**IBSP (Integrin-binding sialoprotein), Homo sapiens [P21815]**

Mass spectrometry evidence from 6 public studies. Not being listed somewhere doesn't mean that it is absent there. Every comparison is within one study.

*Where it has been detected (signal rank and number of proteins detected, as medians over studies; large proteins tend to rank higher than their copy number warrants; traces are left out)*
articular cartilage [#280 of 3800 (2 studies, 260 to 290)]
vertebral bone [#180 of 360 (1 study)]
inner annulus fibrosus [#660 of 970 (1 study)]
articular chondrocytes [#2500 of 7200 (1 study)]
sonicate fluid [#1700 of 2700 (1 study)]

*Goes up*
decalcified lumbar vertebral cancellous bone from human cadavers | osteoblastic vs osteolytic prostate cancer bone metastasis | 9.8× (n=14)